Mitochondrial glutathione transporter SLC25A40 (SLC25A40) in Homo sapiens

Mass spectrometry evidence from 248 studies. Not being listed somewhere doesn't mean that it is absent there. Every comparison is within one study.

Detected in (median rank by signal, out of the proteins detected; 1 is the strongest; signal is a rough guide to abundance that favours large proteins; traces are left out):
sputum: rank 910 of 2600 (1 study)
colorectal cancer organoids: rank 1800 of 6400 (1 study)
prostate tumor orthograft (Homo sapiens with Mus musculus): rank 1200 of 3000 (1 study)
iPSC-derived macrophages: rank 2500 of 9100 (1 study)
appendix: rank 1200 of 2000 (1 study)
mature monocyte-derived dendritic cells (Homo sapiens with human herpesvirus 2): rank 1700 of 3800 (1 study)
OE33 cells: rank 2100 of 5500 (1 study)
prostate cancer organoids: rank 2500 of 7100 (1 study)
AML blasts: rank 2300 of 5800 (2 studies, 2000 to 2600)
MDA-MB-415 cells: rank 1900 of 4000 (1 study)
left ventricle: rank 2600 of 6700 (2 studies, 1100 to 4000)
cervical squamous cell carcinoma cells: rank 2500 of 6300 (1 study)
sperm: rank 2600 of 6800 (2 studies)
DU145 cells: rank 2400 of 6000 (1 study)
low-grade serous ovarian cancer cells: rank 1800 of 3400 (1 study)
WM239A cells: rank 2700 of 7200 (1 study)
microglia: rank 2700 of 7200 (1 study)
NCI-H660 cells: rank 3100 of 9500 (1 study)
OMM2.3 cells: rank 1900 of 3300 (1 study)
intestinal organoid monolayers (Homo sapiens with microbial community): rank 2600 of 6300 (1 study)
craniopharyngioma: rank 2000 of 3600 (1 study)
mature monocyte-derived dendritic cells (Homo sapiens with human herpesvirus 1): rank 2000 of 3800 (1 study)
diffuse intrinsic pontine glioma cells: rank 2100 of 3800 (1 study)
blood neutrophils: rank 2200 of 4100 (5 studies, 1400 to 2400)
Merkel cell carcinoma xenograft tumor (Homo sapiens with Mus musculus): rank 3500 of 11000 (1 study)
monocyte-derived mature dendritic cells (Homo sapiens with Human alphaherpesvirus 2): rank 2100 of 3900 (1 study)
SNU-C5 cells (Homo sapiens with Escherichia coli): rank 3400 of 9100 (1 study)
MOLT-4 cells: rank 2800 of 6100 (1 study)
SEM cells: rank 3300 of 8100 (1 study)
CD4+ T cells: rank 3300 of 7700 (2 studies, 2200 to 4300)
22Rv1 cells: rank 2900 of 6000 (3 studies, 2300 to 3200)
CD4+ CAR-T cells: rank 2700 of 5100 (1 study)
CD34+ bone marrow cells: rank 2400 of 4100 (1 study)
white matter: rank 3100 of 6900 (1 study)
SW480 cells: rank 3100 of 6900 (3 studies, 2900 to 4400)
SNU-C5 cells: rank 3400 of 8000 (1 study)
LNCaP cells: rank 3100 of 6400 (4 studies, 2900 to 4300)
MEL202 R625G-DEG cells: rank 3400 of 7900 (1 study)
monocyte-derived macrophages: rank 2900 of 5700 (5 studies, 2400 to 3400)
mobilized peripheral blood CD34+ cells: rank 3600 of 8300 (1 study)
peripheral blood AML blasts: rank 2900 of 5500 (1 study)
cerebellum: rank 2500 of 3800 (2 studies, 2300 to 2600)
D283 Med cells: rank 4000 of 9600 (1 study)
peripheral blood leukemia cells: rank 3100 of 5600 (3 studies, 2200 to 3800)
SK-BR-3 cells: rank 3000 of 5600 (1 study)
Huh7 cells (Homo sapiens with MERS coronavirus): rank 3400 of 6900 (1 study)
LX-2 cells: rank 3500 of 7300 (2 studies, 2800 to 4200)
temporal artery: rank 2600 of 4200 (1 study)
skin tumor: rank 3400 of 6500 (1 study)
CD8+ CAR-T cells: rank 3300 of 6400 (1 study)
naive T cells: rank 3100 of 5400 (1 study)
adrenal gland: rank 3300 of 6300 (3 studies, 2100 to 3800)
occipital cortex: rank 2600 of 3800 (1 study)
SK-N-BE(2) cells: rank 3700 of 7600 (1 study)
MKL-1 cells (Homo sapiens with Merkel cell polyomavirus): rank 2600 of 3900 (1 study)
monocyte-derived mature dendritic cells: rank 2700 of 3900 (1 study)
prostate cancer cells: rank 4200 of 9600 (1 study)
iPSC-derived microglia: rank 3500 of 6700 (2 studies, 3000 to 4000)
VCaP cells: rank 3400 of 6300 (2 studies, 3100 to 3800)
mammary xenograft tumor (Homo sapiens with Mus musculus): rank 3900 of 8100 (1 study)
patient-derived tumoroids: rank 3500 of 6600 (1 study)
perirhinal cortex: rank 3100 of 4900 (1 study)
iPSC-derived astrocytes: rank 3200 of 5200 (1 study)
occipital artery: rank 2900 of 4200 (1 study)
Panc 10.05 cells: rank 3300 of 5500 (1 study)
RH36 cells: rank 2900 of 4300 (1 study)
blood platelets: rank 2800 of 4100 (1 study)
Huh7 cells (Homo sapiens with SARS coronavirus): rank 3600 of 6500 (1 study)
cerebral cortex: rank 3400 of 5600 (3 studies, 3300 to 3600)
kidney cortex: rank 3500 of 6200 (1 study)
AML cells: rank 3500 of 6000 (1 study)
articular chondrocytes: rank 3900 of 7200 (1 study)
KM12SM cells: rank 3700 of 6700 (1 study)
MDA-MB-231 cells: rank 4400 of 9300 (3 studies, 4400 to 5500)
U2OS cells: rank 4300 of 8700 (3 studies, 3200 to 6700)
A549 cells (Homo sapiens with Human adenovirus C serotype 5): rank 3400 of 5600 (1 study)
cultured cancer cells: rank 4200 of 8300 (1 study)
heart left ventricle: rank 3800 of 6800 (2 studies, 2700 to 5000)
bronchoalveolar lavage fluid: rank 3200 of 4600 (1 study)
SU.86.86 cells: rank 4200 of 7900 (1 study)
leukemic stem/progenitor cells: rank 4100 of 7800 (1 study)
Ramos cells: rank 3800 of 6600 (1 study)
neutrophils: rank 3300 of 5000 (1 study)
T cells: rank 3400 of 5100 (1 study)
SaOS-2 cells: rank 3900 of 7000 (1 study)
HPAC cells: rank 3700 of 6100 (1 study)
NALM-6 cells: rank 4300 of 8100 (1 study)
memory T cells: rank 3600 of 5500 (1 study)
anterior lens capsule: rank 3500 of 5500 (1 study)
LNCaP AI cells: rank 3900 of 6700 (1 study)
peripheral blood mononuclear cells: rank 3800 of 6300 (3 studies, 3300 to 4000)
Hep3B2.1-7 cells: rank 3900 of 6600 (1 study)
pancreatic tumor: rank 4200 of 7600 (1 study)
MV4-11 cells: rank 4400 of 8400 (2 studies, 3300 to 5600)
HepG2 cells: rank 4100 of 6900 (4 studies, 2700 to 5100)
U1 cells (Homo sapiens with Human immunodeficiency virus 1): rank 4000 of 6400 (1 study)
U937 cells: rank 4100 of 6800 (2 studies, 4100 to 4200)
BT-20 cells: rank 4500 of 8100 (1 study)
PC-3 cells: rank 4500 of 7900 (2 studies, 3900 to 5100)
KM12C cells: rank 4100 of 6800 (1 study)
A549 cells: rank 4400 of 7600 (6 studies, 3200 to 5100)
BT-474 cells: rank 4400 of 7700 (2 studies, 3500 to 5300)
HEK293 cells: rank 4800 of 9000 (3 studies, 3300 to 5400)
Jurkat cells: rank 4400 of 7500 (5 studies, 4100 to 5000)
K562 cells: rank 4300 of 7100 (8 studies, middle half 4000 to 4500)
MIA PaCa-2 cells: rank 4700 of 8600 (1 study)
PNT1A cells: rank 3700 of 5300 (1 study)
SH-SY5Y cells: rank 4600 of 8000 (8 studies, middle half 4400 to 5200)
MCF7 and T47D cells: rank 4400 of 7400 (1 study)
fibroblasts: rank 4500 of 7600 (1 study)
breast: rank 4400 of 7300 (1 study)
A375 cells: rank 4300 of 6900 (2 studies, 3300 to 5300)
H441 cells: rank 4500 of 7700 (2 studies, 3700 to 5300)
LP-1 cells: rank 4700 of 8100 (1 study)
renal proximal tubular epithelial cells (Homo sapiens with BK polyomavirus): rank 4500 of 7500 (1 study)
pancreas: rank 4100 of 6200 (1 study)
dermal fibroblasts: rank 4200 of 6700 (2 studies, 2700 to 5800)
AsPC-1 cells: rank 4200 of 6700 (1 study)
GP2d cells: rank 4100 of 6200 (1 study)
liver metastasis: rank 4400 of 7000 (1 study)
valve interstitial cells: rank 4500 of 7600 (1 study)
PANC-1 cells: rank 4800 of 8400 (1 study)
DLD-1 cells: rank 5000 of 9300 (2 studies, 5000 to 5100)
kidney: rank 4200 of 6400 (1 study)
KG-1 cells: rank 4100 of 6000 (1 study)
iPSC-derived endothelial cells: rank 4300 of 6700 (1 study)
proximal tubular epithelial cells: rank 4200 of 6400 (1 study)
prefrontal cortex: rank 4900 of 8500 (1 study)
HT-29 cells: rank 5000 of 9100 (3 studies, 3700 to 5200)
EBC-1 cells: rank 4500 of 7100 (1 study)
iPSC-derived neurons: rank 4800 of 8100 (3 studies, 3200 to 5100)
myocardium: rank 4200 of 6000 (1 study)
organotypic epidermis: rank 4400 of 6700 (1 study)
iPSC-derived cardiomyocytes: rank 4200 of 6000 (1 study)
Kasumi-1 cells: rank 4100 of 5900 (1 study)
skin organoid epidermis: rank 4500 of 7100 (1 study)
A-498 cells: rank 4600 of 7400 (1 study)
renal proximal tubular epithelial cells: rank 4700 of 7500 (1 study)
induced pluripotent stem cells: rank 4700 of 7700 (2 studies, 4300 to 5100)
IMR-90 cells: rank 4700 of 7500 (1 study)
T-ALL cells: rank 4700 of 7500 (1 study)
SNU-423 cells: rank 4400 of 6600 (1 study)
HCT116 cells: rank 4700 of 7400 (5 studies, 4000 to 5600)
MCF-7 cells: rank 4700 of 7400 (9 studies, middle half 3600 to 4800)
CD34+ hematopoietic stem/progenitor cells: rank 4600 of 7000 (1 study)
breast tumor: rank 4500 of 6700 (1 study)
A549 cells (Homo sapiens with Simian adenovirus Y25 with Severe acute respiratory syndrome coronavirus 2): rank 4500 of 6400 (1 study)
KM12 cells: rank 4600 of 6700 (1 study)
HMC3 cells: rank 5000 of 8200 (1 study)
MCF10A cells: rank 4800 of 7300 (4 studies, 3800 to 5700)
MM.1S cells: rank 5200 of 8300 (1 study)
HAP1 cells: rank 4800 of 7100 (2 studies, 4700 to 4900)
LS180 cells: rank 5900 of 11000 (1 study)
kidney tubulointerstitium: rank 4700 of 6800 (1 study)
HEK293T cells: rank 5100 of 8000 (4 studies, 2900 to 5600)
urothelial cells (Homo sapiens with BK polyomavirus): rank 5000 of 7500 (1 study)
NCI-H1975 cells: rank 5100 of 7900 (1 study)
urothelial cells: rank 5000 of 7500 (1 study)
retinal pigment epithelium: rank 4900 of 7100 (1 study)
SK-MEL-2 cells: rank 5200 of 8000 (1 study)
HT-1080 cells: rank 5400 of 8500 (2 studies)
ovarian tumor: rank 5500 of 8900 (1 study)
gastric cancer cell lines: rank 5100 of 7500 (1 study)
Calu-3 cells: rank 5100 of 7400 (1 study)
HUVEC: rank 5200 of 7700 (2 studies, 4000 to 6300)
ARPE-19 cells: rank 5400 of 8300 (1 study)
T-REx-293 cells: rank 5700 of 8900 (1 study)
Huh7 cells: rank 5500 of 8200 (5 studies, 3500 to 7400)
iPSC-derived dopaminergic neurons: rank 5800 of 8800 (1 study)
SW1463 cells: rank 5900 of 8600 (1 study)
colorectal tumor: rank 6300 of 10000 (1 study)
PSN1 cells: rank 6100 of 8900 (1 study)
MDA-MB-468 cells: rank 7200 of 11000 (1 study)
SK-MEL-28 cells: rank 7400 of 11000 (1 study)

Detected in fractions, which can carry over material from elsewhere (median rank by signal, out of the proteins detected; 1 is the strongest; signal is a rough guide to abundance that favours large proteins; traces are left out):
SH-SY5Y cells, mitochondria: rank 630 of 3000 (1 study)
IMR-5 cells, plasma membrane: rank 900 of 4500 (1 study)
U2OS cells, mitochondrial membranes: rank 960 of 3600 (1 study)
SK-N-AS cells, plasma membrane: rank 1100 of 4400 (1 study)

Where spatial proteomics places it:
mitochondrion: U2OS cells, NCI-H1568 cells, NCI-H1975 cells, NCI-H2009 cells, NCI-H727 cells, HEK293 cells
mitochondrial membrane: HCC827 cells, MCF7 cells, NCI-H322 cells, U251 cells

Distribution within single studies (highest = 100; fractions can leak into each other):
HCC70 cells 100, SK-BR-3 cells 75, MCF7 cells 70, HCC1569 cells 62, down to HCC1937 cells 42
Kupffer cells 100, hepatocytes 21, liver sinusoidal endothelial cells 8, hepatic stellate cells 5
BEL-1 cells cell surface 100, SEM cells cell surface 71, BV-173 cells cell surface 45, EBV B lymphoblastoid cells cell surface 39, down to TOM-1 cells cell surface 12
SK-MEL-1 cells 100, SH-4 cells 76, SK-MEL-3 cells 42, RPMI-7951 cells 35, down to G-361 cells 17
COG-LL-394h cells 100, 380 cells 97, TMD5 cells 88, TALL-104 cells 85, down to A3 cells 32
SU.86.86 cells 100, COR-L24 cells 43, TT cells 40, KYSE-270 cells 27
GIN31 cells 100, GIN8 cells 68, GIN28 cells 40, astrocytes 29
GIN31 cells membranes 100, GIN8 cells membranes 67, astrocytes membranes 45, GIN28 cells membranes 40
NOMO-1 cells 100, MOLM-16 cells 16, K562 cells 11
fractions of MDA-MB-231 cells: blebbisomes 100, motile vesicles 94, large extracellular vesicles 34

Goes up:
human 22Rv1 prostate cancer cells vs human RWPE-1 benign prostate epithelial cells; 22Rv1 prostate cancer cells vs benign RWPE-1 cells, both in MEM: 3.5x (n=3)
embryoid bodies differentiated from human H9 embryonic stem cells vs human H9 embryonic stem cells; embryoid body differentiation vs undifferentiated stem cells: 1.4x (n=3)
embryoid bodies differentiated from human HS980 embryonic stem cells vs human HS980 embryonic stem cells; embryoid body differentiation vs undifferentiated stem cells: 1.3x (n=3)
human EW-22 Ewing sarcoma cells with doxycycline-inducible EWSR1-FLI1 shRNA; doxycycline-induced EWSR1-FLI1 knockdown vs untreated: 2x (n=3)
microdissected parenchymal regions of pancreas from pancreatic ductal adenocarcinoma patients; neoplastic parenchyma vs histologically healthy acinar parenchyma: 2.5x (n=9)
human HCC827 lung adenocarcinoma cells; gefitinib-resistant HCC827/GR vs parental HCC827: 1.7x (n=3)
human HEK293 cells; ATP5F1B knockout vs wild type: 1.6x (n=3)
human HEK293 cells; SDHA knockout vs control: 1.5x (n=3)
human HEK293T cells; NDUFA8 knockout vs wild type: 1.7x (n=3)
human HEK293T cells; NDUFB3 knockout vs wild type: 1.8x (n=3)
human HEK293T cells; ATP5PD knockout vs wild type: 1.6x (n=3)
NP-40-insoluble fraction of human IMR90 lung fibroblasts; replicative senescent vs proliferative, both ATP-supplemented: 1.6x (n=4)
H9 human embryonic stem cells differentiating into induced neurons by NGN2 induction; day 2 vs day 0 of neuronal differentiation: 1.4x (n=2)
H9 human embryonic stem cells differentiating into induced neurons by NGN2 induction; day 4 vs day 0 of neuronal differentiation: 1.8x (n=2)
H9 human embryonic stem cells differentiating into induced neurons by NGN2 induction; day 6 vs day 0 of neuronal differentiation: 2.4x (n=2)
H9 human embryonic stem cells differentiating into induced neurons by NGN2 induction; day 8 vs day 0 of neuronal differentiation: 2.1x (n=2); this study has 2 more such comparisons
human iPSC-derived cardiomyocytes; day 60 vs day 5 of maturation, wild type: 4x (n=3)
human iPSC-derived cardiomyocytes; day 60 vs day 5 of maturation, cTnC D65A mutant: 3.1x (n=3)
human induced pluripotent stem cells differentiated into keratinocytes in culture; day 17 of differentiation vs day 0: 2.6x (n=5)
human KOLF2.1J iPSCs differentiated into neurons in culture; day 3 of neuronal differentiation vs undifferentiated iPSCs: 2.5x (n=5)
human KOLF2.1J iPSCs differentiated into neurons in culture; day 7 of neuronal differentiation vs undifferentiated iPSCs: 2.7x (n=5)
human KOLF2.1J iPSCs differentiated into neurons in culture; day 10 of neuronal differentiation vs undifferentiated iPSCs: 1.7x (n=5)
human KOLF2.1J iPSCs differentiated into neurons in culture; day 14 of neuronal differentiation vs undifferentiated iPSCs: 1.8x (n=5); this study has 2 more such comparisons
human Ff-I01 iPSCs differentiated into hepatocyte-like cells in 2D culture; day 11 of differentiation vs day 0 iPSCs: 1.5x (n=3)
human Ff-I01 iPSCs differentiated into hepatocyte-like cells in 2D culture; day 13 of differentiation vs day 0 iPSCs: 2.1x (n=3)
human Ff-I01 iPSCs differentiated into hepatocyte-like cells in 2D culture; day 17 of differentiation vs day 0 iPSCs: 2.3x (n=2)
human LNCaP prostate cancer cells vs human RWPE-1 benign prostate epithelial cells; LNCaP prostate cancer cells vs benign RWPE-1 cells, both in MEM: 2.5x (n=3)
human MCF7 breast cancer cells; long-term estrogen-deprived (LTED) vs parental, both serum-starved and unstimulated: 1.6x (n=3)
human MCF7 breast cancer cells; long-term estrogen-deprived (LTED) cells in their own estrogen-free medium vs parental cells in normal medium: 2x (n=3)
human MCF7 breast cancer cells; long-term estrogen deprivation vs parental regular medium: 2.9x (n=3)
in vitro polarized macrophages derived from blood monocytes of healthy donors; M1 polarization (LPS + IFN-gamma) vs M2 polarization (IL-4 + IL-13): 2x (n=3)
human PC3 prostate cancer cells vs human RWPE-1 benign prostate epithelial cells; PC3 prostate cancer cells vs benign RWPE-1 cells, both in MEM: 1.6x (n=3)
laser-microdissected cells from formalin-fixed prostate tissue of a patient with signet ring cell carcinoma; signet ring carcinoma cells vs non-cancerous epithelial cells: 2.1x (n=3)
human SH-SY5Y neuroblastoma cells; heterozygous USP7 knockout vs wild type, undifferentiated: 2x (n=3)
human SH-SY5Y neuroblastoma cells; retinoic acid in 10% FBS for 6 days vs undifferentiated: 4.9x (n=3)
human SH-SY5Y neuroblastoma cells; retinoic acid then retinoic acid plus TPA in 10% FBS for 6 days vs undifferentiated: 4.5x (n=3)
human SH-SY5Y neuroblastoma cells; retinoic acid in 3% FBS for 6 days vs undifferentiated: 3.9x (n=3)
human SH-SY5Y neuroblastoma cells; retinoic acid then retinoic acid plus TPA in 3% FBS for 6 days vs undifferentiated: 3.6x (n=3)
PMA-differentiated human THP-1 macrophages vs human THP-1 cells; PMA-differentiated M0 macrophages vs undifferentiated THP-1 monocytes: 1.8x (n=3)
human naive pluripotent stem cells differentiated in 2D culture toward trophectoderm; 2% DMSO vs N2B27 medium without DMSO: 1.7x

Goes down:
BRAF-inhibitor-resistant human A375R melanoma cells selected with PLX4032 vs human A375 melanoma cells; BRAF-inhibitor-resistant A375R vs parental A375, both DMSO-treated: 2.1x (n=4)
primary B cells isolated from human peripheral blood and cultured; EBV infection (2 days) vs uninfected: 1.5x (n=3)
laser-microdissected epithelial cells from human fallopian tube lesions and high-grade serous carcinoma; invasive carcinoma vs FOXJ1-negative epithelium: 1.6x (n=6)
human HT-1080 fibrosarcoma cells; elesclomol with CuCl2 vs vehicle (DMSO): 1.6x (n=3)
human Huh7 cells; 10 µM DUBTAC A1 (48 h) vs DMSO: 1.5x (n=3)
proliferative early-passage human IMR90 lung fibroblasts; Inflachromene (5 days) vs untreated: 2.1x (n=3)
human induced pluripotent stem cells 201B7 vs human dermal fibroblasts HDF1388 in culture; iPSC 201B7 vs parental dermal fibroblasts: 1.7x (n=3)
immortalized human KM155C25 skeletal muscle satellite cells; differentiation day 4 (96 h) vs proliferating myoblasts (day -1): 1.4x (n=3)
membrane proteins from human lung adenocarcinoma cell lines; CL1-5 cell line vs CL1-0 cell line: 1.8x (n=3)
human OE33 oesophageal adenocarcinoma cells; radioresistant OE33R vs parental radiosensitive OE33P: 1.6x (n=4)
human SH-SY5Y neuroblastoma cells; differentiated vs undifferentiated, wild type: 3.7x (n=3)
human UM-Chor1 chordoma cells expressing Cas9; TBXT-inhibiting DARPin D4 vs control DARPin E3_5, both with non-targeting sgRNA: 1.5x (n=3)
human WaGa Merkel cell carcinoma cells; TA shRNA knockdown vs wild type (10 days): 2.4x (n=3)

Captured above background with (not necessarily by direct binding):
streptavidin pull-downs of mitochondrial fractions from human cultured cells expressing TurboID (BF) fusions; NDUFA9 pull-down vs mitochondrial-targeted control, empty vector, DMSO: 4.2x (n=3)
streptavidin pull-downs of mitochondrial fractions from human cultured cells expressing TurboID (BF) fusions; ATP5A pull-down vs mitochondrial-targeted control, empty vector, DMSO: 2.1x (n=3)
anti-FLAG pull-downs from human HaCaT keratinocytes expressing FLAG-tagged dengue virus envelope protein; wild-type envelope pull-down vs control pull-down: 4.1x (n=3)
anti-FLAG pull-downs from human HaCaT keratinocytes expressing FLAG-tagged dengue virus envelope protein; E273T envelope pull-down vs control pull-down: 7.3x (n=3)
anti-FLAG pull-downs of mitochondria from human HEK293 Flp-In T-REx cells; FLAG-TOM20 pull-down vs control pull-down: 2.3x (n=4)
anti-FLAG pull-downs from human HEK293T cells; FLAG-USP19 pull-down vs FLAG-MXRA8 pull-down: 2.4x (n=4)
anti-His pull-downs from human HEK293T Flp-In T-REx cells after DSP cross-linking and digitonin lysis; AFG3L2-His pull-down vs cells without His-tagged bait: 10x (n=4)
anti-His pull-downs from human HEK293T Flp-In T-REx cells after DSP cross-linking and digitonin lysis; AFG3L2 E408Q-His pull-down vs cells without His-tagged bait: 8.2x (n=4)
streptavidin pull-downs of biotinylated proteins from human HEK293 T-REx cells expressing miniTurboID-V5; PRICKLE2 miniTurboID vs miniTurboID alone: 2.9x (n=5)
streptavidin pull-downs of biotinylated proteins from human HEK293 T-REx cells expressing miniTurboID-V5; PRICKLE3 miniTurboID vs miniTurboID alone: 5x (n=5)
anti-FLAG pull-downs from human Huh7 cells expressing FLAG-tagged dengue virus envelope protein; wild-type envelope pull-down vs control pull-down: quantified only in Huh7 WT E (n=3)
anti-FLAG pull-downs from human Huh7 cells expressing FLAG-tagged dengue virus envelope protein; E273T envelope pull-down vs control pull-down: quantified only in Huh7 E273T (n=3)
streptavidin pull-downs from human cells with doxycycline-induced NRAS Q61R expression after 14 days of senescence induction; 673A-MA probe pull-down vs DMSO no-probe control: 6.2x (n=4)

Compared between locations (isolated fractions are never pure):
extracellular vesicles isolated by density gradient from postmortem brain tissue of individuals with Alzheimer's disease; density fraction 7 (mitochondria-enriched EVs) vs fraction 4 (endo-lysosomal-enriched EVs): 6x higher (n=8)
extracellular vesicles isolated by density gradient from postmortem brain tissue of individuals with Alzheimer's disease; density fraction 8 vs fraction 1: 14x higher (n=5)
Homo sapiens CD4+ T cells; membrane/organelle fraction vs cytosol, resting cells: 4.4x higher (n=3)